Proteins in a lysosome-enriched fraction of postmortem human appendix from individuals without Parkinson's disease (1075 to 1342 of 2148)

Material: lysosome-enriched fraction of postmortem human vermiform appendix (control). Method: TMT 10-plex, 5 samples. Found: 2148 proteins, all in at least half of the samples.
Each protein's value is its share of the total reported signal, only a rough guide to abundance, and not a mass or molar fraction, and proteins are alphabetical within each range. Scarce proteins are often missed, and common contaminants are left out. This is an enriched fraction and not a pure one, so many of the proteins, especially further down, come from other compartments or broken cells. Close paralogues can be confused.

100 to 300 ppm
gene,protein_id,protein_name,annotated_in
ABCB1,P08183,ATP-dependent translocase ABCB1,cell membrane and apical cell membrane
ACSL5,Q9ULC5,Long-chain-fatty-acid--CoA ligase 5,mitochondrion and endoplasmic reticulum
ADD3,Q9UEY8,Gamma-adducin,cytoplasm and cytoskeleton
AEBP1,Q8IUX7,Adipocyte enhancer-binding protein 1,secreted and cytoplasm
AKR7A2,O43488,Aflatoxin B1 aldehyde reductase member 2,mitochondrion and Golgi
AMY2A,P04746,Pancreatic alpha-amylase,secreted and extracellular space
APEX1,P27695,DNA repair nuclease/redox regulator APEX1,nucleus and nucleolus
APPL1,XP_011531885.1,DCC-interacting protein 13-alpha isoform X1,
ARF5,P84085,ADP-ribosylation factor 5,Golgi and cytoplasm
ATAD3A,Q9NVI7,ATPase family AAA domain-containing protein 3A,mitochondrion
BAG2,O95816,BAG family molecular chaperone regulator 2,
BLVRA,P53004,Biliverdin reductase A,cytoplasm and cytosol
BTN3A3,O00478,Butyrophilin subfamily 3 member A3,cell membrane
C1QB,NP_001365085.1,complement C1q subcomponent subunit B isoform 2 precursor,
C1QC,NP_001334549.1,complement C1q subcomponent subunit C isoform 2,
C7,P10643,Complement component C7,secreted and target cell membrane
CASP1,P29466,Caspase-1,cytoplasm and cell membrane
CDH19,Q9H159,Cadherin-19,cell membrane
CEACAM6,XP_011525292.1,carcinoembryonic antigen-related cell adhesion molecule 6 isoform X1,
CIB1,Q99828,Calcium and integrin-binding protein 1,membrane and cell membrane
CLC,Q05315,Galectin-10,cytoplasm and cytosol
CLIC4,Q9Y696,Chloride intracellular channel protein 4,cytoplasm and cytoskeleton
CNPY2,Q9Y2B0,Protein canopy homolog 2,endoplasmic reticulum
COL11A1,P12107,Collagen alpha-1(XI) chain,secreted and extracellular space
COLGALT1,XP_011526600.1,procollagen galactosyltransferase 1 isoform X2,
COPS3,Q9UNS2,COP9 signalosome complex subunit 3,cytoplasm and nucleus
COPS4,Q9BT78,COP9 signalosome complex subunit 4,cytoplasm and nucleus
CPM,P14384,Carboxypeptidase M,cell membrane
CPVL,Q9H3G5,Probable serine carboxypeptidase CPVL,
DDAH1,O94760,"N(G),N(G)-dimethylarginine dimethylaminohydrolase 1",
DECR1,XP_011515182.1,2 4-dienoyl-CoA reductase mitochondrial isoform X1,
DPP3,Q9NY33,Dipeptidyl peptidase 3,cytoplasm and cytosol
DYNLL1,P63167,"Dynein light chain 1, cytoplasmic",cytoplasm and cytoskeleton
EIF3D,O15371,Eukaryotic translation initiation factor 3 subunit D,cytoplasm
EIF3I,Q13347,Eukaryotic translation initiation factor 3 subunit I,cytoplasm
EIF4G2,P78344,Eukaryotic translation initiation factor 4 gamma 2,
ENAH,XP_016857241.1,protein enabled homolog isoform X18,
ERO1A,NP_001369393.1,ERO1-like protein alpha isoform 1 precursor,
ESYT2,XP_024302614.1,extended synaptotagmin-2 isoform X2,
ETF1,P62495,Eukaryotic peptide chain release factor subunit 1,cytoplasm
FARSA,Q9Y285,Phenylalanine--tRNA ligase alpha subunit,cytoplasm
FCGRT,P55899,IgG receptor FcRn large subunit p51,cell membrane and endosome membrane
GATD3B,NP_001350690.1,glutamine amidotransferase-like class 1 domain-containing protein 3B mitochondrial isoform 3,
GSR,P00390,"Glutathione reductase, mitochondrial",mitochondrion and cytoplasm
GSTT1,P30711,Glutathione S-transferase theta-1,cytoplasm
HCLS1,P14317,Hematopoietic lineage cell-specific protein,membrane and cytoplasm
HNRNPUL2,Q1KMD3,Heterogeneous nuclear ribonucleoprotein U-like protein 2,nucleus
ILF3,Q12906,Interleukin enhancer-binding factor 3,nucleus and nucleolus
INPP5A,XP_016871694.1,inositol polyphosphate-5-phosphatase A isoform X2,
IST1,P53990,IST1 homolog,cytoplasmic vesicle and cytoplasm
ITIH1,P19827,Inter-alpha-trypsin inhibitor heavy chain H1,secreted
JUP,P14923,Junction plakoglobin,cell junction and adherens junction
LAMP2,P13473,Lysosome-associated membrane glycoprotein 2,lysosome and endosome membrane
LIMS2,XP_005263767.1,LIM and senescent cell antigen-like-containing domain protein 2 isoform X3,
LRRC57,XP_011519726.1,leucine-rich repeat-containing protein 57 isoform X2,
MPZL1,O95297,Myelin protein zero-like protein 1,membrane
MZB1,Q8WU39,Marginal zone B- and B1-cell-specific protein,endoplasmic reticulum and secreted
NAGK,Q9UJ70,N-acetyl-D-glucosamine kinase,
NDUFA6,P56556,NADH dehydrogenase [ubiquinone] 1 alpha subcomplex subunit 6,mitochondrion
NDUFAB1,O14561,"Acyl carrier protein, mitochondrial",mitochondrion
NDUFS2,O75306,"NADH dehydrogenase [ubiquinone] iron-sulfur protein 2, mitochondrial",mitochondrion
NDUFS3,O75489,"NADH dehydrogenase [ubiquinone] iron-sulfur protein 3, mitochondrial",mitochondrion
NDUFV1,P49821,"NADH dehydrogenase [ubiquinone] flavoprotein 1, mitochondrial",mitochondrion
NEXN,XP_005271383.1,nexilin isoform X5,
NTM,Q9P121,Neurotrimin,cell membrane
OLFML3,Q9NRN5,Olfactomedin-like protein 3,secreted
OPA1,NP_001341593.1,dynamin-like 120 kDa protein mitochondrial isoform 10,
PAICS,XP_011532668.1,multifunctional protein ADE2 isoform X1,
PALM,XP_005259623.1,paralemmin-1 isoform X2,
PAPSS2,O95340,Bifunctional 3'-phosphoadenosine 5'-phosphosulfate synthase 2,
PARP1,P09874,Poly [ADP-ribose] polymerase 1,chromosome and nucleus
PCBP2,Q15366,Poly(rC)-binding protein 2,nucleus and cytoplasm
PDCD4,NP_001186421.1,programmed cell death protein 4 isoform 3,
PDLIM5,Q96HC4,PDZ and LIM domain protein 5,postsynaptic density and presynapse
PFDN4,Q9NQP4,Prefoldin subunit 4,nucleus and cytoplasm
PGRMC1,O00264,Membrane-associated progesterone receptor component 1,microsome membrane and smooth endoplasmic reticulum membrane
PIP4K2A,P48426,Phosphatidylinositol 5-phosphate 4-kinase type-2 alpha,cell membrane and nucleus
PLS1,Q14651,Plastin-1,cytoplasm and cell projection
PSMB2,NP_001186709.1,proteasome subunit beta type-2 isoform 3,
PSMD11,O00231,26S proteasome non-ATPase regulatory subunit 11,nucleus and cytoplasm
RAB8B,Q92930,Ras-related protein Rab-8B,cell membrane and cytoplasmic vesicle
REG1A,P05451,Lithostathine-1-alpha,secreted
RNPEP,Q9H4A4,Aminopeptidase B,secreted
RPS12,P25398,Small ribosomal subunit protein eS12,cytoplasm and nucleus
SACM1L,Q9NTJ5,Phosphatidylinositol-3-phosphatase SAC1,endoplasmic reticulum and Golgi
SERPINB9,XP_016866432.1,serpin B9 isoform X2,
SGCD,Q92629,Delta-sarcoglycan,cell membrane and sarcolemma
SIGLEC1,Q9BZZ2,Sialoadhesin,cell membrane and secreted
SLC1A5,Q15758,Neutral amino acid transporter B(0),cell membrane and melanosome
SLC44A2,Q8IWA5,Choline transporter-like protein 2,cell membrane and mitochondrion
SMC3,Q9UQE7,Structural maintenance of chromosomes protein 3,nucleus and chromosome
SNRNP200,O75643,U5 small nuclear ribonucleoprotein 200 kDa helicase,nucleus
SNX1,Q13596,Sorting nexin-1,endosome membrane and Golgi
SSR4,XP_024308196.1,translocon-associated protein subunit delta isoform X1,
TBCB,Q99426,Tubulin-folding cofactor B,cytoplasm and cytoskeleton
TGFB1I1,O43294,Transforming growth factor beta-1-induced transcript 1 protein,cell junction and focal adhesion
TM9SF4,XP_016883644.1,transmembrane 9 superfamily member 4 isoform X3,
TMEM109,Q9BVC6,Voltage-gated monoatomic cation channel TMEM109,nucleus and endoplasmic reticulum
TMX1,Q9H3N1,Thioredoxin-related transmembrane protein 1,endoplasmic reticulum and mitochondrion
TNS1,Q9HBL0,Tensin-1,cell surface and cell junction
UFL1,O94874,E3 UFM1-protein ligase 1,endoplasmic reticulum and cytoplasm
USP5,NP_001369519.1,ubiquitin carboxyl-terminal hydrolase 5 isoform 5,
VAPA,Q9P0L0,Vesicle-associated membrane protein-associated protein A,endoplasmic reticulum and cell membrane
VPS26A,O75436,Vacuolar protein sorting-associated protein 26A,cytoplasm and endosome membrane
VSIR,Q9H7M9,V-type immunoglobulin domain-containing suppressor of T-cell activation,cell membrane
YBX1,P67809,Y-box-binding protein 1,cytoplasm and nucleus
ZG16,O60844,Zymogen granule membrane protein 16,secreted and extracellular space

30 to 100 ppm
gene,accession,description,annotated_in
ACE,NP_001369630.1,angiotensin-converting enzyme isoform 5,
ACOT7,O00154,Cytosolic acyl coenzyme A thioester hydrolase,cytoplasm and cytosol
ADRM1,Q16186,Proteasomal ubiquitin receptor ADRM1,cytoplasm and nucleus
ADSL,NP_001350769.1,adenylosuccinate lyase isoform d,
AK2,P54819,"Adenylate kinase 2, mitochondrial",mitochondrion
ALDOC,P09972,Fructose-bisphosphate aldolase C,
AMPD3,Q01432,AMP deaminase 3,
ANP32A,P39687,Acidic leucine-rich nuclear phosphoprotein 32 family member A,nucleus and cytoplasm
APOOL,Q6UXV4,MICOS complex subunit MIC27,mitochondrion
APRT,P07741,Adenine phosphoribosyltransferase,cytoplasm
ARPC3,O15145,Actin-related protein 2/3 complex subunit 3,cytoplasm and cytoskeleton
ATP6V1C1,P21283,V-type proton ATPase subunit C 1,cytoplasmic vesicle and secretory vesicle
BPI,P17213,Bactericidal permeability-increasing protein,secreted and cytoplasmic granule membrane
BRK1,Q8WUW1,Protein BRICK1,cytoplasm and cytoskeleton
C4BPB,P20851,C4b-binding protein beta chain,secreted
CAB39,Q9Y376,Calcium-binding protein 39,cytoplasm
CAMK2D,Q13557,Calcium/calmodulin-dependent protein kinase type II subunit delta,cell membrane and sarcolemma
CAST,NP_001362246.1,calpastatin isoform x,
CBFB,Q13951,Core-binding factor subunit beta,nucleus
CD180,XP_005248561.1,CD180 antigen isoform X1,
CDH11,P55287,Cadherin-11,cell membrane
CEACAM8,XP_011524644.1,carcinoembryonic antigen-related cell adhesion molecule 8 isoform X6,
CHID1,XP_011518604.1,chitinase domain-containing protein 1 isoform X5,
CHL1,XP_016861061.1,neural cell adhesion molecule L1-like protein isoform X3,
CHMP4A,Q9BY43,Charged multivesicular body protein 4a,cytoplasmic vesicle membrane and late endosome membrane
CKMT1A,P12532,"Creatine kinase U-type, mitochondrial",mitochondrion
CLRN3,XP_011537576.1,clarin-3 isoform X1,
CRELD2,Q6UXH1,Protein disulfide isomerase CRELD2,endoplasmic reticulum
CTRC,Q99895,Chymotrypsin-C,
CTSZ,Q9UBR2,Cathepsin Z,lysosome
CUL5,Q93034,Cullin-5,nucleus
DNAJC13,O75165,DnaJ homolog subfamily C member 13,early endosome and early endosome membrane
DNM1L,O00429,Dynamin-1-like protein,cytoplasm and cytosol
DOCK8,Q8NF50,Dedicator of cytokinesis protein 8,cytoplasm and cell membrane
ELOC,Q15369,Elongin-C,nucleus
EML4,XP_006712055.1,echinoderm microtubule-associated protein-like 4 isoform X3,
ENPEP,NP_001366542.1,glutamyl aminopeptidase isoform 4,
EPB41L1,XP_016883201.1,band 4.1-like protein 1 isoform X5,
EPS8,XP_024304649.1,epidermal growth factor receptor kinase substrate 8 isoform X3,
ERGIC1,Q969X5,Endoplasmic reticulum-Golgi intermediate compartment protein 1,endoplasmic reticulum and Golgi
ERGIC3,Q9Y282,Endoplasmic reticulum-Golgi intermediate compartment protein 3,endoplasmic reticulum and Golgi
EXOC4,Q96A65,Exocyst complex component 4,midbody and midbody ring
FAM120A,Q9NZB2,Constitutive coactivator of PPAR-gamma-like protein 1,cytoplasm and cell membrane
FCN1,O00602,Ficolin-1,secreted and cell membrane
FDPS,P14324,Farnesyl pyrophosphate synthase,cytoplasm
FH,P07954,"Fumarate hydratase, mitochondrial",mitochondrion and cytoplasm
FKBP11,Q9NYL4,Peptidyl-prolyl cis-trans isomerase FKBP11,membrane
FKBP15,Q5T1M5,FK506-binding protein 15,cytoplasm and cell projection
FKBP3,Q00688,Peptidyl-prolyl cis-trans isomerase FKBP3,nucleus
FUS,XP_005255290.1,RNA-binding protein FUS isoform X3,
GAK,XP_005272327.1,cyclin-G-associated kinase isoform X12,
GANAB,Q14697,Neutral alpha-glucosidase AB,endoplasmic reticulum and Golgi
GBA1,P04062,Lysosomal acid glucosylceramidase,lysosome
GET3,O43681,ATPase GET3,cytoplasm and endoplasmic reticulum
GNAS,NP_000507.1,protein GNAS isoform GNASL,
GOT2,P00505,"Aspartate aminotransferase, mitochondrial",mitochondrion and cell membrane
GPD2,XP_011509280.1,glycerol-3-phosphate dehydrogenase mitochondrial isoform X2,
GPRC5A,Q8NFJ5,Retinoic acid-induced protein 3,cell membrane and cytoplasmic vesicle membrane
GPS1,NP_001308022.1,COP9 signalosome complex subunit 1 isoform 7,
GPX1,P07203,Glutathione peroxidase 1,cytoplasm and mitochondrion
GSDMD,XP_011515603.1,gasdermin-D isoform X1,
GSN,P06396,Gelsolin,cytoplasm and cytoskeleton
H1-4,P10412,Histone H1.4,nucleus and chromosome
HEXB,P07686,Beta-hexosaminidase subunit beta,lysosome and cytoplasmic vesicle
HLA-DMB,P28068,"HLA class II histocompatibility antigen, DM beta chain",late endosome membrane and lysosome
HP1BP3,Q5SSJ5,Heterochromatin protein 1-binding protein 3,nucleus and chromosome
HSDL2,Q6YN16,Hydroxysteroid dehydrogenase-like protein 2,peroxisome and mitochondrion
HSPH1,XP_005266293.1,heat shock protein 105 kDa isoform X2,
HUWE1,XP_016884695.1,E3 ubiquitin-protein ligase HUWE1 isoform X12,
HVCN1,Q96D96,Voltage-gated hydrogen channel 1,cell membrane and apical cell membrane
IARS1,NP_001365514.1,isoleucine--tRNA ligase cytoplasmic isoform 11,
ILVBL,XP_024307098.1,2-hydroxyacyl-CoA lyase 2 isoform X1,
INPP5D,Q92835,"Phosphatidylinositol 3,4,5-trisphosphate 5-phosphatase 1",cytoplasm and cell membrane
ITSN2,NP_001335113.1,intersectin-2 isoform 7,
KRT19,P08727,"Keratin, type I cytoskeletal 19",
LAMB2,P55268,Laminin subunit beta-2,secreted and extracellular space
LAMTOR1,Q6IAA8,Ragulator complex protein LAMTOR1,lysosome and late endosome membrane
LMNB1,P20700,Lamin-B1,nucleus
LONP1,P36776,"Lon protease homolog, mitochondrial",mitochondrion
LSAMP,Q13449,Limbic system-associated membrane protein,cell membrane
LSP1,P33241,Lymphocyte-specific protein 1,cell membrane
LXN,Q9BS40,Latexin,cytoplasm
MAN1A1,P33908,"Mannosyl-oligosaccharide 1,2-alpha-mannosidase IA",Golgi
MANF,P55145,Mesencephalic astrocyte-derived neurotrophic factor,secreted and endoplasmic reticulum
MAOB,XP_005272665.1,amine oxidase [flavin-containing] B isoform X1,
MGST3,O14880,"Glutathione S-transferase 3, mitochondrial",mitochondrion
MSR1,P21757,Macrophage scavenger receptor types I and II,membrane
MYO1B,O43795,Unconventional myosin-Ib,
NCALD,XP_024303065.1,neurocalcin-delta isoform X2,
NCLN,Q969V3,BOS complex subunit NCLN,endoplasmic reticulum
NDRG1,Q92597,Protein NDRG1,cytoplasm and cytosol
NPC2,P61916,NPC intracellular cholesterol transporter 2,secreted and endoplasmic reticulum
NSFL1C,XP_011527606.1,NSFL1 cofactor p47 isoform X5,
NUCB2,P80303,Nucleobindin-2,Golgi and membrane
PABPC1,P11940,Polyadenylate-binding protein 1,cytoplasm and stress granule
PBXIP1,Q96AQ6,Pre-B-cell leukemia transcription factor-interacting protein 1,cytoplasm and cytoskeleton
PCSK1N,Q9UHG2,ProSAAS,secreted and Golgi
PDAP1,Q13442,28 kDa heat- and acid-stable phosphoprotein,
PENK,P01210,Proenkephalin-A,cytoplasmic vesicle and secretory vesicle
PLPP3,O14495,Phospholipid phosphatase 3,cell membrane and basolateral cell membrane
PPP1R7,XP_011509690.1,protein phosphatase 1 regulatory subunit 7 isoform X1,
PPP2CA,P67775,Serine/threonine-protein phosphatase 2A catalytic subunit alpha isoform,cytoplasm and nucleus
PROCR,XP_011526798.1,endothelial protein C receptor isoform X1,
PSMA6,P60900,Proteasome subunit alpha type-6,cytoplasm and nucleus
PSMB7,Q99436,Proteasome subunit beta type-7,cytoplasm and nucleus
PSMC6,P62333,26S proteasome regulatory subunit 10B,cytoplasm and nucleus
PSMD5,Q16401,26S proteasome non-ATPase regulatory subunit 5,
PTGIS,Q16647,Prostacyclin synthase,endoplasmic reticulum
PTPN1,P18031,Tyrosine-protein phosphatase non-receptor type 1,endoplasmic reticulum
PTPRA,P18433,Receptor-type tyrosine-protein phosphatase alpha,cell membrane and cell junction
RAB34,Q9BZG1,Ras-related protein Rab-34,cytoplasm and Golgi
RAD23A,P54725,UV excision repair protein RAD23 homolog A,nucleus
RECK,NP_001303274.1,reversion-inducing cysteine-rich protein with Kazal motifs isoform 2,
REG1B,P48304,Lithostathine-1-beta,secreted
RPL13A,P40429,Large ribosomal subunit protein uL13,cytoplasm
RPL23,P62829,Large ribosomal subunit protein uL14,cytoplasm
RPL32,P62910,Large ribosomal subunit protein eL32,cytoplasm
RPS14,P62263,Small ribosomal subunit protein uS11,cytoplasm and nucleus
RPS19,P39019,Small ribosomal subunit protein eS19,cytoplasm and nucleus
RPS23,P62266,Small ribosomal subunit protein uS12,cytoplasm and cytosol
RPS24,P62847,Small ribosomal subunit protein eS24,cytoplasm and nucleus
RPS28,P62857,Small ribosomal subunit protein eS28,cytoplasm and cytosol
RUFY1,Q96T51,RUN and FYVE domain-containing protein 1,early endosome membrane
RUVBL1,XP_011511551.1,ruvB-like 1 isoform X5,
SAMM50,Q9Y512,Sorting and assembly machinery component 50 homolog,mitochondrion and cytoplasm
SCAMP4,Q969E2,Secretory carrier-associated membrane protein 4,membrane
SDCBP2,Q9H190,Syntenin-2,cytoplasm and nucleus
SEC13,P55735,Protein SEC13 homolog,cytoplasmic vesicle and copii-coated vesicle membrane
SEC61A1,P61619,Protein transport protein Sec61 subunit alpha isoform 1,endoplasmic reticulum
SLC16A7,XP_016875713.1,monocarboxylate transporter 2 isoform X3,
SLC25A1,P53007,"Tricarboxylate transport protein, mitochondrial",mitochondrion
SLC25A11,NP_001158889.1,mitochondrial 2-oxoglutarate/malate carrier protein isoform 2,
SLC25A4,P12235,ADP/ATP translocase 1,mitochondrion and membrane
SLC5A1,P13866,Sodium/glucose cotransporter 1,apical cell membrane
SORT1,Q99523,Sortilin,Golgi and endosome membrane
SPR,P35270,Sepiapterin reductase,cytoplasm
SRPRB,Q9Y5M8,Signal recognition particle receptor subunit beta,endoplasmic reticulum
SRSF1,Q07955,Serine/arginine-rich splicing factor 1,cytoplasm and nucleus
STAT3,NP_001356449.1,signal transducer and activator of transcription 3 isoform 4,
STAT5B,P51692,Signal transducer and activator of transcription 5B,cytoplasm and nucleus
STX1A,XP_016868056.1,syntaxin-1A isoform X1,
STXBP2,Q15833,Syntaxin-binding protein 2,
SUGT1,Q9Y2Z0,Protein SGT1 homolog,cytoplasm and nucleus
SYNM,O15061,Synemin,cytoplasm and cytoskeleton
TAP1,Q03518,Antigen peptide transporter 1,endoplasmic reticulum
TIMP3,P35625,Metalloproteinase inhibitor 3,secreted and extracellular space
TMED5,Q9Y3A6,Transmembrane emp24 domain-containing protein 5,endoplasmic reticulum and Golgi
TPD52,P55327,Tumor protein D52,
TPP1,O14773,Tripeptidyl-peptidase 1,lysosome and melanosome
TRIM21,P19474,E3 ubiquitin-protein ligase TRIM21,cytoplasm and cytoplasmic vesicle
TRIM25,Q14258,E3 ubiquitin/ISG15 ligase TRIM25,cytoplasm and stress granule
TSG101,Q99816,Tumor susceptibility gene 101 protein,cytoplasm and early endosome membrane
UFC1,Q9Y3C8,Ubiquitin-fold modifier-conjugating enzyme 1,
UQCRB,P14927,Cytochrome b-c1 complex subunit 7,mitochondrion
USP7,Q93009,Ubiquitin carboxyl-terminal hydrolase 7,nucleus and cytoplasm
VAMP3,XP_016858330.1,vesicle-associated membrane protein 3 isoform X1,
VAMP5,O95183,Vesicle-associated membrane protein 5,cell membrane and endomembrane system
VSIG4,Q9Y279,V-set and immunoglobulin domain-containing protein 4,membrane
VTI1B,Q9UEU0,Vesicle transport through interaction with t-SNAREs homolog 1B,early endosome membrane and late endosome membrane
VWA5A,O00534,von Willebrand factor A domain-containing protein 5A,
XPNPEP2,O43895,Xaa-Pro aminopeptidase 2,cell membrane